alpha-PheRS (Phenylalanine--tRNA ligase alpha subunit), Drosophila melanogaster [Q9W3J5]

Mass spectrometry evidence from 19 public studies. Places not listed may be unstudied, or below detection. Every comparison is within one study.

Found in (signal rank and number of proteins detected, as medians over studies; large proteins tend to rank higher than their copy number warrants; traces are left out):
• preblastoderm embryo extract | no. 220 of 2500 (1 study)
• prepupa | no. 1000 of 6900 (1 study)
• embryo | no. 540 of 1600 (1 study)
• S2R+ cells | no. 920 of 4200 (1 study)
• larva | no. 1000 of 5100 (2 studies, 850 to 1200)
• testis | no. 1200 of 5700 (1 study)
• flight muscle | no. 920 of 2200 (1 study)
• whole body | no. 1400 of 4900 (2 studies, 800 to 2000)
• head | no. 1400 of 4600 (4 studies, 490 to 1700)
• S2 cells (Drosophila melanogaster with Cricket paralysis virus) | no. 900 of 1400 (1 study)
• S2 cells | no. 920 of 1400 (1 study)
• male accessory gland | no. 1000 of 1600 (1 study)
• midgut | no. 1300 of 2400 (1 study)

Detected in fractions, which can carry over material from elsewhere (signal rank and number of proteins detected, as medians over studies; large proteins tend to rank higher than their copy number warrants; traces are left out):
• L2-4 cells, cytoplasm | no. 360 of 3300 (1 study)
• ovarian somatic cells, chromatin | no. 180 of 690 (1 study)
• L2-4 cells, soluble nuclear extract | no. 630 of 3800 (1 study)
• L2-4 cells, membranes | no. 650 of 3900 (1 study)
• L2-4 cells, chromatin | no. 670 of 3400 (1 study)

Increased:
• P. entomophila infection (16 h) vs uninfected [dissected guts of adult female Drosophila melanogaster]: 1.9× (n=5)

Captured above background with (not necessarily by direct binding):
• detour:GFP pull-down vs GFP alone [anti-GFP pull-downs from Drosophila S2 cells vs anti-GFP pull-downs from Drosophila S2 cells expressing GFP]: quantified only in detour:GFP (n=3)